**Lipids of white adipose tissue from male F344 rats after 8 weeks of treadmill endurance training versus sedentary controls**

Adult male Fischer 344 rats, about six months old, ran on a treadmill five days a week for eight weeks. Training followed a progressive protocol at roughly 70% of maximal oxygen uptake. Sedentary controls from the same cohort were placed on a stationary treadmill for a shorter time on a similar schedule. White adipose tissue was collected and its lipids were profiled by reversed-phase liquid chromatography–mass spectrometry in positive ion mode.

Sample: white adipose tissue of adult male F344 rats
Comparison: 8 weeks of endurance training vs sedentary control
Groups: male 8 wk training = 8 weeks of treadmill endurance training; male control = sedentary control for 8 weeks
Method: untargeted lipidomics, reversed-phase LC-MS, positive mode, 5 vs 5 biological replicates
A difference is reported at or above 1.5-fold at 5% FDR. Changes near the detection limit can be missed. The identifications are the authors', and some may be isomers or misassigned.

Of 342 compounds tested, 29 were higher and 16 lower in “male 8 wk training” than in “male control”.

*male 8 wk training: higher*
name,fold,replicates agreeing,q
DG 35:4,3.1x,5/5,0.01
LPC 18:1,2.8x,5/5,0.03
HexCer 18:1;O2/24:1,2.4x,5/5,0.04
LPC 18:2,2.3x,5/5,0.03
PC 32:0,2.3x,5/5,0.03
Cer 42:3;O2,2.3x,5/5,0.03
LPC 18:0,2.3x,5/5,0.04
PC 32:1,2.3x,5/5,0.03
DG 18:0_22:6,2.3x,5/5,0.03
LPC 20:0,2.2x,5/5,0.03
HexCer 18:1;O2/22:0;O,2.2x,5/5,0.03
DG 18:0_18:2,2.2x,5/5,0.03
LPC 17:0,2.2x,5/5,0.03
PE 34:1,2.2x,5/5,0.04
LPC 19:0,2.1x,5/5,0.03
LPC 16:0,2x,5/5,0.04
PC 33:0,2x,5/5,0.05
PC 33:1,2x,5/5,0.04
PC 31:0,1.9x,5/5,0.04
PC 34:1,1.9x,5/5,0.04
PC O-36:4,1.8x,5/5,0.04
PC 40:4,1.8x,5/5,0.04
PC 38:6,1.7x,5/5,0.05
Cer 18:1;O2/25:0,1.7x,5/5,0.04
Cer 18:0;O2/16:0,1.7x,5/5,0.05
PC 39:4,1.6x,5/5,0.04
PC 30:0,1.6x,5/5,0.05
PC O-40:7,1.6x,5/5,0.03
PC O-40:6,1.5x,5/5,0.04

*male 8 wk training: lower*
compound,fold,replicates agreeing,q
PE 40:5,1.9x,5/5,0.05
SM 38:0;O2,1.9x,5/5,0.04
SM 34:1;O2,1.8x,5/5,0.03
TG 51:2,1.8x,5/5,0.03
TG 51:0,1.8x,5/5,0.03
PS 36:1,1.6x,5/5,0.04
TG 50:8,1.6x,5/5,0.04
SM 40:1;O2,1.6x,5/5,0.03
PS 36:2,1.6x,5/5,0.04
LPC 20:1,1.6x,5/5,0.04
SM 41:2;O2,1.6x,5/5,0.05
SM 40:2;O2,1.5x,5/5,0.03
TG 57:2,1.5x,5/5,0.05
TG 57:3,1.5x,5/5,0.05
TG 51:3,1.5x,5/5,0.05
SM 34:2;O2,1.5x,5/5,0.04

Trained fat shows more of most lysophosphatidylcholines, along with more phosphatidylcholines, diacylglycerols, ceramides and hexosylceramides, and less of several triglycerides, sphingomyelins and phosphatidylserines. Endurance training can shrink adipocyte lipid stores, so membrane lipids can rise relative to stored triglyceride without any change per cell. Lysophosphatidylcholines are also abundant in plasma, so differences in tissue blood content may contribute.